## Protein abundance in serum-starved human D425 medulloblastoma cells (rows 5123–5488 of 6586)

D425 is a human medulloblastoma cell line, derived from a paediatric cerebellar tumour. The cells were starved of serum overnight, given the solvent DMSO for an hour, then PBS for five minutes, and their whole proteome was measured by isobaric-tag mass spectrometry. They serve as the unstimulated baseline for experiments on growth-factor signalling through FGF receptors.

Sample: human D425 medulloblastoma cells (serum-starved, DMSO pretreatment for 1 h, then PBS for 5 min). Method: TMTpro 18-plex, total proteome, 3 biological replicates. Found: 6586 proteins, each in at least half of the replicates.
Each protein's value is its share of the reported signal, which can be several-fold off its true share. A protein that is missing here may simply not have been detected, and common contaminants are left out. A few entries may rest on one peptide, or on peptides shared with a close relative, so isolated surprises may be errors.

gene	accession	protein name	share (ppm)
EXOSC3	Q9NQT5	Exosome complex component RRP40	7.8
KMT2B	Q9UMN6	Histone-lysine N-methyltransferase 2B	7.8
ZNF732	B4DXR9	Zinc finger protein 732	7.8
SORBS3	O60504	Vinexin	7.8
TBC1D22B	Q9NU19	TBC1 domain family member 22B	7.8
BCL10	O95999	B-cell lymphoma/leukemia 10	7.8
ACP2	P11117	Lysosomal acid phosphatase	7.8
MMP2	P08253	72 kDa type IV collagenase	7.8
LENG1	Q96BZ8	Leukocyte receptor cluster member 1	7.8
CDCA5	Q96FF9	Sororin	7.8
RHOB	P62745	Rho-related GTP-binding protein RhoB	7.8
GEN1	Q17RS7	Flap endonuclease GEN homolog 1	7.8
NR2C2	P49116	Nuclear receptor subfamily 2 group C member 2	7.8
BCAS3	Q9H6U6	BCAS3 microtubule associated cell migration factor	7.8
TMEM160	Q9NX00	Transmembrane protein 160	7.8
KYAT1	Q16773	Kynurenine--oxoglutarate transaminase 1	7.8
MADD	Q8WXG6	MAP kinase-activating death domain protein	7.7
PHF21A	Q96BD5	PHD finger protein 21A	7.7
CEP55	Q53EZ4	Centrosomal protein of 55 kDa	7.7
RXRB	P28702	Retinoic acid receptor RXR-beta	7.7
WNK2	Q9Y3S1	Serine/threonine-protein kinase WNK2	7.7
KDM5B	Q9UGL1	Lysine-specific demethylase 5B	7.7
DENND4A	Q7Z401	C-myc promoter-binding protein	7.7
NUBP1	P53384	Cytosolic Fe-S cluster assembly factor NUBP1	7.7
ADGRA3	Q8IWK6	Adhesion G protein-coupled receptor A3	7.7
ADAM9	Q13443	Disintegrin and metalloproteinase domain-containing protein 9	7.7
PACRGL	Q8N7B6	PACRG-like protein	7.7
KCNB2	Q92953	Potassium voltage-gated channel subfamily B member 2	7.7
GNAT2	P19087	Guanine nucleotide-binding protein G(t) subunit alpha-2	7.7
HDAC8	Q9BY41	Histone deacetylase 8	7.6
WASF1	Q92558	Actin-binding protein WASF1	7.6
STXBP5	Q5T5C0	Syntaxin-binding protein 5	7.6
MNT	Q99583	Max-binding protein MNT	7.6
BAD	Q92934	Bcl2-associated agonist of cell death	7.6
INTS10	Q9NVR2	Integrator complex subunit 10	7.6
TCF4	P15884	Transcription factor 4	7.6
CIR1	Q86X95	Corepressor interacting with RBPJ 1	7.6
CCDC97	Q96F63	Coiled-coil domain-containing protein 97	7.6
SC5D	O75845	Lathosterol oxidase	7.6
KATNIP	O60303	Katanin-interacting protein	7.6
CEP44	Q9C0F1	Centrosomal protein of 44 kDa	7.6
ERAP1	Q9NZ08	Endoplasmic reticulum aminopeptidase 1	7.6
WDR81	Q562E7	WD repeat-containing protein 81	7.6
ZNF48	Q96MX3	Zinc finger protein 48	7.6
SLC25A19	Q9HC21	Mitochondrial thiamine pyrophosphate carrier	7.6
CLN3	Q13286	Battenin	7.6
RALGAPA2	Q2PPJ7	Ral GTPase-activating protein subunit alpha-2	7.6
CXorf38	Q8TB03	Uncharacterized protein CXorf38	7.6
MFSD4A	Q8N468	Major facilitator superfamily domain-containing protein 4A	7.6
COMMD10	Q9Y6G5	COMM domain-containing protein 10	7.6
TOP3A	Q13472	DNA topoisomerase 3-alpha	7.6
UNC119B	A6NIH7	Protein unc-119 homolog B	7.6
TAF9	Q16594	Transcription initiation factor TFIID subunit 9	7.5
OSBPL6	Q9BZF3	Oxysterol-binding protein-related protein 6	7.5
RNF8	O76064	E3 ubiquitin-protein ligase RNF8	7.5
ERCC6	Q03468	DNA excision repair protein ERCC-6	7.5
FOXRED2	Q8IWF2	FAD-dependent oxidoreductase domain-containing protein 2	7.5
DNAJC14	Q6Y2X3	DnaJ homolog subfamily C member 14	7.5
ARB2A	Q8WUF8	Cotranscriptional regulator ARB2A	7.5
PKNOX1	P55347	Homeobox protein PKNOX1	7.5
SH2B1	Q9NRF2	SH2B adapter protein 1	7.5
RHPN2	Q8IUC4	Rhophilin-2	7.5
BCKDHB	P21953	2-oxoisovalerate dehydrogenase subunit beta, mitochondrial	7.5
ENTR1	Q96C92	Endosome-associated-trafficking regulator 1	7.5
SMN1	Q16637	Survival motor neuron protein	7.5
VMA12	Q8N511	Vacuolar ATPase assembly protein VMA12	7.5
SOX6	P35712	Transcription factor SOX-6	7.5
RANBP9	Q96S59	Ran-binding protein 9	7.5
LYRM2	Q9NU23	LYR motif-containing protein 2	7.5
NBEAL1	Q6ZS30	Neurobeachin-like protein 1	7.4
CEP120	Q8N960	Centrosomal protein of 120 kDa	7.4
WDR73	Q6P4I2	Integrator complex assembly factor WDR73	7.4
SMAD3	P84022	Mothers against decapentaplegic homolog 3	7.4
LPIN2	Q92539	Phosphatidate phosphatase LPIN2	7.4
SIRT6	Q8N6T7	NAD-dependent protein deacylase sirtuin-6	7.4
CSNK1G2	P78368	Casein kinase I isoform gamma-2	7.4
NDUFA8	P51970	NADH dehydrogenase [ubiquinone] 1 alpha subcomplex subunit 8	7.4
EEIG2	Q5T8I3	EEIG family member 2	7.3
HERC1	Q15751	Probable E3 ubiquitin-protein ligase HERC1	7.3
TAB3	Q8N5C8	TGF-beta-activated kinase 1 and MAP3K7-binding protein 3	7.3
OPA3	Q9H6K4	Optic atrophy 3 protein	7.3
POC5	Q8NA72	Centrosomal protein POC5	7.3
DHX40	Q8IX18	Probable ATP-dependent RNA helicase DHX40	7.3
SELENOF	O60613	Selenoprotein F	7.3
EXOG	Q9Y2C4	Nuclease EXOG, mitochondrial	7.3
SLC7A6OS	Q96CW6	Probable RNA polymerase II nuclear localization protein SLC7A6OS	7.3
MTMR3	Q13615	Phosphatidylinositol-3,5-bisphosphate 3-phosphatase MTMR3	7.3
MEX3A	A1L020	RNA-binding protein MEX3A	7.3
MB21D2	Q8IYB1	Nucleotidyltransferase MB21D2	7.3
RGS10	O43665	Regulator of G-protein signaling 10	7.3
DAD1	P61803	Dolichyl-diphosphooligosaccharide--protein glycosyltransferase subunit DAD1	7.3
SELENOS	Q9BQE4	Selenoprotein S	7.3
FAU	P62861	Ubiquitin-like FUBI-ribosomal protein eS30 fusion protein	7.2
FBXL20	Q96IG2	F-box/LRR-repeat protein 20	7.2
CDK8	P49336	Cyclin-dependent kinase 8	7.2
BDH1	Q02338	D-beta-hydroxybutyrate dehydrogenase, mitochondrial	7.2
MRPL23	Q16540	Large ribosomal subunit protein uL23m	7.2
PIGG	Q5H8A4	GPI ethanolamine phosphate transferase 2, catalytic subunit	7.2
SCFD2	Q8WU76	Sec1 family domain-containing protein 2	7.2
BAG4	O95429	BAG family molecular chaperone regulator 4	7.2
ASNSD1	Q9NWL6	Asparagine synthetase domain-containing protein 1	7.2
NPW	Q8N729	Neuropeptide W	7.2
DSCC1	Q9BVC3	Sister chromatid cohesion protein DCC1	7.2
YEATS4	O95619	YEATS domain-containing protein 4	7.2
KLHL15	Q96M94	Kelch-like protein 15	7.2
TANC1	Q9C0D5	Protein TANC1	7.2
RAB12	Q6IQ22	Ras-related protein Rab-12	7.2
PARVB	Q9HBI1	Beta-parvin	7.2
GRPEL2	Q8TAA5	GrpE protein homolog 2, mitochondrial	7.2
MAP4K3	Q8IVH8	Mitogen-activated protein kinase kinase kinase kinase 3	7.2
MED21	Q13503	Mediator of RNA polymerase II transcription subunit 21	7.2
BIRC2	Q13490	Baculoviral IAP repeat-containing protein 2	7.2
LOXL1	Q08397	Lysyl oxidase homolog 1	7.2
ATRN	O75882	Attractin	7.2
RAD51AP1	Q96B01	RAD51-associated protein 1	7.1
VPS26C	O14972	Vacuolar protein sorting-associated protein 26C	7.1
INO80	Q9ULG1	Chromatin-remodeling ATPase INO80	7.1
POFUT1	Q9H488	GDP-fucose protein O-fucosyltransferase 1	7.1
LIX1L	Q8IVB5	LIX1-like protein	7.1
LETMD1	Q6P1Q0	LETM1 domain-containing protein 1	7.1
CRCP	O75575	DNA-directed RNA polymerase III subunit RPC9	7.1
KBTBD2	Q8IY47	Kelch repeat and BTB domain-containing protein 2	7.1
CCDC186	Q7Z3E2	Coiled-coil domain-containing protein 186	7.1
MED7	O43513	Mediator of RNA polymerase II transcription subunit 7	7.1
ISL2	Q96A47	Insulin gene enhancer protein ISL-2	7.1
HEATR3	Q7Z4Q2	HEAT repeat-containing protein 3	7.1
SMYD3	Q9H7B4	Histone-lysine N-methyltransferase SMYD3	7.1
CHUK	O15111	Inhibitor of nuclear factor kappa-B kinase subunit alpha	7.1
RAB23	Q9ULC3	Ras-related protein Rab-23	7.1
GGA3	Q9NZ52	ADP-ribosylation factor-binding protein GGA3	7
PHACTR4	Q8IZ21	Phosphatase and actin regulator 4	7
SLC25A23	Q9BV35	Mitochondrial adenyl nucleotide antiporter SLC25A23	7
COQ3	Q9NZJ6	Ubiquinone biosynthesis O-methyltransferase, mitochondrial	7
KMT5A	Q9NQR1	N-lysine methyltransferase KMT5A	7
TRIM32	Q13049	E3 ubiquitin-protein ligase TRIM32	7
CPLX1	O14810	Complexin-1	7
MAN1B1	Q9UKM7	Endoplasmic reticulum mannosyl-oligosaccharide 1,2-alpha-mannosidase	7
KHDC4	Q7Z7F0	KH homology domain-containing protein 4	7
PALS1	Q8N3R9	Protein PALS1	7
LARGE1	O95461	Xylosyl- and glucuronyltransferase LARGE1	7
FKBP7	Q9Y680	Peptidyl-prolyl cis-trans isomerase FKBP7	7
STIM1	Q13586	Stromal interaction molecule 1	7
NDRG2	Q9UN36	Protein NDRG2	6.9
SLC23A2	Q9UGH3	Solute carrier family 23 member 2	6.9
CDK17	Q00537	Cyclin-dependent kinase 17	6.9
C5orf22	Q49AR2	UPF0489 protein C5orf22	6.9
GHDC	Q8N2G8	GH3 domain-containing protein	6.9
WDR74	Q6RFH5	WD repeat-containing protein 74	6.9
AKT3	Q9Y243	RAC-gamma serine/threonine-protein kinase	6.9
RAD9A	Q99638	Cell cycle checkpoint control protein RAD9A	6.9
EYA3	Q99504	Protein phosphatase EYA3	6.9
FUT8	Q9BYC5	Alpha-(1,6)-fucosyltransferase	6.9
TM7SF2	O76062	Delta(14)-sterol reductase TM7SF2	6.9
HAUS1	Q96CS2	HAUS augmin-like complex subunit 1	6.9
PCNT	O95613	Pericentrin	6.9
EXTL2	Q9UBQ6	Exostosin-like 2	6.9
ARMCX1	Q9P291	Armadillo repeat-containing X-linked protein 1	6.9
ZFAND3	Q9H8U3	AN1-type zinc finger protein 3	6.9
PLEKHG3	A1L390	Pleckstrin homology domain-containing family G member 3	6.9
CHST10	O43529	Carbohydrate sulfotransferase 10	6.8
RAD51C	O43502	DNA repair protein RAD51 homolog 3	6.8
DHRS7B	Q6IAN0	Dehydrogenase/reductase SDR family member 7B	6.8
ALKBH8	Q96BT7	tRNA (carboxymethyluridine(34)-5-O)-methyltransferase ALKBH8	6.8
CD99L2	Q8TCZ2	CD99 antigen-like protein 2	6.8
MARCHF7	Q9H992	E3 ubiquitin-protein ligase MARCHF7	6.8
GATD1	Q8NB37	Glutamine amidotransferase-like class 1 domain-containing protein 1	6.8
LIN7A	O14910	Protein lin-7 homolog A	6.8
RBM18	Q96H35	Probable RNA-binding protein 18	6.8
SGTB	Q96EQ0	Small glutamine-rich tetratricopeptide repeat-containing protein beta	6.8
TMUB1	Q9BVT8	Transmembrane and ubiquitin-like domain-containing protein 1	6.8
RYBP	Q8N488	RING1 and YY1-binding protein	6.8
DDHD2	O94830	Triacylglycerol hydrolase DDHD2	6.8
SGPP1	Q9BX95	Sphingosine-1-phosphate phosphatase 1	6.8
SLIT1	O75093	Slit homolog 1 protein	6.8
RAVER2	Q9HCJ3	Ribonucleoprotein PTB-binding 2	6.7
BBS7	Q8IWZ6	BBSome complex member BBS7	6.7
JMJD4	Q9H9V9	2-oxoglutarate and iron-dependent oxygenase JMJD4	6.7
SERINC3	Q13530	Serine incorporator 3	6.7
WWOX	Q9NZC7	WW domain-containing oxidoreductase	6.7
RGL2	O15211	Ral guanine nucleotide dissociation stimulator-like 2	6.7
CEP192	Q8TEP8	Centrosomal protein of 192 kDa	6.7
MRPL35	Q9NZE8	Large ribosomal subunit protein bL35m	6.7
SLC26A2	P50443	Sulfate transporter	6.6
BRMS1L	Q5PSV4	Breast cancer metastasis-suppressor 1-like protein	6.6
GTPBP3	Q969Y2	5-taurinomethyluridine-[tRNA] synthase subunit GTPB3, mitochondrial	6.6
DCAF6	Q58WW2	DDB1- and CUL4-associated factor 6	6.6
JAK1	P23458	Tyrosine-protein kinase JAK1	6.6
KXD1	Q9BQD3	KxDL motif-containing protein 1	6.6
SMARCAL1	Q9NZC9	SWI/SNF-related matrix-associated actin-dependent regulator of chromatin subfamily A-like protein 1	6.6
SARAF	Q96BY9	Store-operated calcium entry-associated regulatory factor	6.6
PIGS	Q96S52	GPI-anchor transamidase component PIGS	6.6
LAMA1	P25391	Laminin subunit alpha-1	6.6
TUBB2B	Q9BVA1	Tubulin beta-2B chain	6.6
HIF1AN	Q9NWT6	Hypoxia-inducible factor 1-alpha inhibitor	6.6
RP9	Q8TA86	Retinitis pigmentosa 9 protein	6.5
PIAS2	O75928	E3 SUMO-protein ligase PIAS2	6.5
CGREF1	Q99674	Cell growth regulator with EF hand domain protein 1	6.5
CENATAC	Q86UT8	Centrosomal AT-AC splicing factor	6.5
PRMT9	Q6P2P2	Protein arginine N-methyltransferase 9	6.5
KIF13B	Q9NQT8	Kinesin-like protein KIF13B	6.5
MLX	Q9UH92	Max-like protein X	6.5
TMEM131	Q92545	Transmembrane protein 131	6.5
GORASP1	Q9BQQ3	Golgi reassembly-stacking protein 1	6.5
TFDP1	Q14186	Transcription factor Dp-1	6.5
RFWD3	Q6PCD5	E3 ubiquitin-protein ligase RFWD3	6.5
MYO1C	O00159	Unconventional myosin-Ic	6.5
RABGEF1	Q9UJ41	Rab5 GDP/GTP exchange factor	6.5
CCNL2	Q96S94	Cyclin-L2	6.4
CD46	P15529	Membrane cofactor protein	6.4
AMOTL2	Q9Y2J4	Angiomotin-like protein 2	6.4
CEP135	Q66GS9	Centrosomal protein of 135 kDa	6.4
PANK1	Q8TE04	Pantothenate kinase 1	6.4
PABIR2	Q7Z309	PABIR family member 2	6.4
KTI12	Q96EK9	Protein KTI12 homolog	6.4
RAB29	O14966	Ras-related protein Rab-7L1	6.4
CDKN1B	P46527	Cyclin-dependent kinase inhibitor 1B	6.4
KATNAL1	Q9BW62	Katanin p60 ATPase-containing subunit A-like 1	6.4
SLC29A2	Q14542	Equilibrative nucleoside transporter 2	6.4
RNF10	Q8N5U6	E3 ubiquitin-protein ligase RNF10	6.4
ATG16L1	Q676U5	Autophagy-related protein 16-1	6.4
NLRX1	Q86UT6	NLR family member X1	6.4
STARD10	Q9Y365	START domain-containing protein 10	6.4
SURF2	Q15527	Surfeit locus protein 2	6.4
RERE	Q9P2R6	Arginine-glutamic acid dipeptide repeats protein	6.3
MTHFR	P42898	Methylenetetrahydrofolate reductase (NADPH)	6.3
GNPDA2	Q8TDQ7	Glucosamine-6-phosphate deaminase 2	6.3
CCNYL1	Q8N7R7	Cyclin-Y-like protein 1	6.3
TTC21B	Q7Z4L5	Tetratricopeptide repeat protein 21B	6.3
MT-ND5	P03915	NADH-ubiquinone oxidoreductase chain 5	6.3
UBE2J2	Q8N2K1	Ubiquitin-conjugating enzyme E2 J2	6.3
CPNE7	Q9UBL6	Copine-7	6.3
RIOK3	O14730	Serine/threonine-protein kinase RIO3	6.3
KANSL1	Q7Z3B3	KAT8 regulatory NSL complex subunit 1	6.3
CDYL	Q9Y232	Chromodomain Y-like protein	6.3
TSC1	Q92574	Hamartin	6.2
INPP5K	Q9BT40	Inositol polyphosphate 5-phosphatase K	6.2
MBTPS1	Q14703	Membrane-bound transcription factor site-1 protease	6.2
AFF1	P51825	AF4/FMR2 family member 1	6.2
FAM133A	Q8N9E0	Protein FAM133A	6.2
TBCEL	Q5QJ74	Tubulin-specific chaperone cofactor E-like protein	6.2
INSR	P06213	Insulin receptor	6.2
ST6GAL1	P15907	Beta-galactoside alpha-2,6-sialyltransferase 1	6.2
JRKL	Q9Y4A0	Jerky protein homolog-like	6.2
MFGE8	Q08431	Lactadherin	6.2
GPATCH2	Q9NW75	G patch domain-containing protein 2	6.2
TRAF4	Q9BUZ4	TNF receptor-associated factor 4	6.1
METTL9	Q9H1A3	Protein-L-histidine N-pros-methyltransferase	6.1
XXYLT1	Q8NBI6	Xyloside xylosyltransferase 1	6.1
DAP	P51397	Death-associated protein 1	6.1
ITM2C	Q9NQX7	Integral membrane protein 2C	6.1
PEX6	Q13608	Peroxisomal ATPase PEX6	6.1
SPNS1	Q9H2V7	Protein spinster homolog 1	6.1
MTRF1	O75570	Peptide chain release factor 1, mitochondrial	6.1
KDM4C	Q9H3R0	Lysine-specific demethylase 4C	6.1
MTHFS	P49914	5-formyltetrahydrofolate cyclo-ligase	6.1
ATF6B	Q99941	Cyclic AMP-dependent transcription factor ATF-6 beta	6.1
POMP	Q9Y244	Proteasome maturation protein	6.1
RAB24	Q969Q5	Ras-related protein Rab-24	6.1
ARV1	Q9H2C2	Protein ARV1	6.1
PRDM2	Q13029	PR domain zinc finger protein 2	6.1
SMPDL3B	Q92485	Acid sphingomyelinase-like phosphodiesterase 3b	6.1
WDR59	Q6PJI9	GATOR2 complex protein WDR59	6.1
SNX18	Q96RF0	Sorting nexin-18	6.1
DNAJC6	O75061	Auxilin	6
ATXN7L2	Q5T6C5	Ataxin-7-like protein 2	6
DAGLB	Q8NCG7	Diacylglycerol lipase-beta	6
ABHD15	Q6UXT9	Protein ABHD15	6
DVL1P1	P54792	Putative segment polarity protein dishevelled homolog DVL1P1	6
TNFAIP8	O95379	Tumor necrosis factor alpha-induced protein 8	6
PLCL2	Q9UPR0	Inactive phospholipase C-like protein 2	6
BABAM2	Q9NXR7	BRISC and BRCA1-A complex member 2	6
PTDSS2	Q9BVG9	Phosphatidylserine synthase 2	6
PBX1	P40424	Pre-B-cell leukemia transcription factor 1	6
NOCT	Q9UK39	Nocturnin	6
KAT5	Q92993	Histone acetyltransferase KAT5	6
ALG3	Q92685	Dol-P-Man:Man(5)GlcNAc(2)-PP-Dol alpha-1,3-mannosyltransferase	6
ATP6V1F	Q16864	V-type proton ATPase subunit F	6
SLC19A1	P41440	Reduced folate transporter	6
LTBP1	Q14766	Latent-transforming growth factor beta-binding protein 1	6
OSBPL3	Q9H4L5	Oxysterol-binding protein-related protein 3	6
SIRT2	Q8IXJ6	NAD-dependent protein deacetylase sirtuin-2	5.9
MED25	Q71SY5	Mediator of RNA polymerase II transcription subunit 25	5.9
USP32	Q8NFA0	Ubiquitin carboxyl-terminal hydrolase 32	5.9
ESPL1	Q14674	Separin	5.9
SMARCA2	P51531	SWI/SNF-related matrix-associated actin-dependent regulator of chromatin subfamily A member 2	5.9
ARSB	P15848	Arylsulfatase B	5.9
CCDC57	Q2TAC2	Coiled-coil domain-containing protein 57	5.9
RIPOR1	Q6ZS17	Rho family-interacting cell polarization regulator 1	5.9
RIDA	P52758	2-iminobutanoate/2-iminopropanoate deaminase	5.9
SIKE1	Q9BRV8	Suppressor of IKBKE 1	5.9
ENTPD6	O75354	Ectonucleoside triphosphate diphosphohydrolase 6	5.9
MTFMT	Q96DP5	Methionyl-tRNA formyltransferase, mitochondrial	5.9
BLM	P54132	RecQ-like DNA helicase BLM	5.9
RCCD1	A6NED2	RCC1 domain-containing protein 1	5.9
SLC39A14	Q15043	Metal cation symporter ZIP14	5.9
FTSJ1	Q9UET6	tRNA (cytidine(32)/guanosine(34)-2'-O)-methyltransferase	5.9
CCDC82	Q8N4S0	Coiled-coil domain-containing protein 82	5.9
TOMM40L	Q969M1	Mitochondrial import receptor subunit TOM40B	5.9
RAPGEF1	Q13905	Rap guanine nucleotide exchange factor 1	5.9
FRMPD2	Q68DX3	FERM and PDZ domain-containing protein 2	5.8
AASDH	Q4L235	Beta-alanine-activating enzyme	5.8
PIK3CB	P42338	Phosphatidylinositol 4,5-bisphosphate 3-kinase catalytic subunit beta isoform	5.8
FTH1	P02794	Ferritin heavy chain	5.8
PON2	Q15165	Serum paraoxonase/arylesterase 2	5.8
POTEKP	Q9BYX7	Putative beta-actin-like protein 3	5.8
TBCK	Q8TEA7	TBC domain-containing protein kinase-like protein	5.8
FANCI	Q9NVI1	Fanconi anemia group I protein	5.8
DTL	Q9NZJ0	Denticleless protein homolog	5.8
BANP	Q8N9N5	Protein BANP	5.8
ANKRD33B	A6NCL7	Ankyrin repeat domain-containing protein 33B	5.8
SPIN2B	Q9BPZ2	Spindlin-2B	5.8
ERMN	Q8TAM6	Ermin	5.8
SLC45A4	Q5BKX6	Solute carrier family 45 member 4	5.8
AMZ2	Q86W34	Archaemetzincin-2	5.8
CLSTN1	O94985	Calsyntenin-1	5.7
C19orf47	Q8N9M1	Uncharacterized protein C19orf47	5.7
VPS39	Q96JC1	Vam6/Vps39-like protein	5.7
CDC25C	P30307	M-phase inducer phosphatase 3	5.7
ATG7	O95352	Ubiquitin-like modifier-activating enzyme ATG7	5.7
DOT1L	Q8TEK3	Histone-lysine N-methyltransferase, H3 lysine-79 specific	5.7
HLA-A	P04439	HLA class I histocompatibility antigen, A alpha chain	5.7
ZNF280D	Q6N043	Zinc finger protein 280D	5.7
RUFY2	Q8WXA3	RUN and FYVE domain-containing protein 2	5.7
ERCC1	P07992	DNA excision repair protein ERCC-1	5.7
SHOC2	Q9UQ13	Leucine-rich repeat protein SHOC-2	5.7
RAB4B	P61018	Ras-related protein Rab-4B	5.7
UPF3A	Q9H1J1	Regulator of nonsense transcripts 3A	5.7
OTUD3	Q5T2D3	OTU domain-containing protein 3	5.7
C1GALT1	Q9NS00	Glycoprotein-N-acetylgalactosamine 3-beta-galactosyltransferase 1	5.7
GET1	O00258	Guided entry of tail-anchored proteins factor 1	5.7
ZCCHC17	Q9NP64	Zinc finger CCHC domain-containing protein 17	5.7
LIG4	P49917	DNA ligase 4	5.7
HKDC1	Q2TB90	Hexokinase HKDC1	5.6
BBS2	Q9BXC9	BBSome complex member BBS2	5.6
GPC4	O75487	Glypican-4	5.6
SOS1	Q07889	Son of sevenless homolog 1	5.6
FBXO4	Q9UKT5	F-box only protein 4	5.6
MALT1	Q9UDY8	Mucosa-associated lymphoid tissue lymphoma translocation protein 1	5.6
ABI2	Q9NYB9	Abl interactor 2	5.6
RANBP6	O60518	Ran-binding protein 6	5.6
ACTR1B	P42025	Beta-centractin	5.6
TXNL4B	Q9NX01	Thioredoxin-like protein 4B	5.6
HEMK2	Q9Y5N5	Methyltransferase HEMK2	5.6
GDPD1	Q8N9F7	Lysophospholipase D GDPD1	5.6
HCFC2	Q9Y5Z7	Host cell factor 2	5.6
SLC38A10	Q9HBR0	Solute carrier family 38 member 10	5.6
POLR2I	P36954	DNA-directed RNA polymerase II subunit RPB9	5.6
BET1	O15155	BET1 homolog	5.5
CRYBG1	Q9Y4K1	Beta/gamma crystallin domain-containing protein 1	5.5
RNASEL	Q05823	2-5A-dependent ribonuclease	5.5
CES3	Q6UWW8	Carboxylesterase 3	5.5
PPP1R14B	Q96C90	Protein phosphatase 1 regulatory subunit 14B	5.5
SREBF1	P36956	Sterol regulatory element-binding protein 1	5.5
COQ6	Q9Y2Z9	Ubiquinone biosynthesis monooxygenase COQ6, mitochondrial	5.5
ZNF407	Q9C0G0	Zinc finger protein 407	5.5
GGT5	P36269	Glutathione hydrolase 5 proenzyme	5.5
EAPP	Q56P03	E2F-associated phosphoprotein	5.5
RPS6KB2	Q9UBS0	Ribosomal protein S6 kinase beta-2	5.4
TOM1L2	Q6ZVM7	TOM1-like protein 2	5.4
VGLL4	Q14135	Transcription cofactor vestigial-like protein 4	5.4
TRDMT1	O14717	tRNA (cytosine(38)-C(5))-methyltransferase	5.4
AP4E1	Q9UPM8	AP-4 complex subunit epsilon-1	5.4
TTC8	Q8TAM2	Tetratricopeptide repeat protein 8	5.4
FLYWCH1	Q4VC44	FLYWCH-type zinc finger-containing protein 1	5.4
GALT	P07902	Galactose-1-phosphate uridylyltransferase	5.4
NCAPG2	Q86XI2	Condensin-2 complex subunit G2	5.4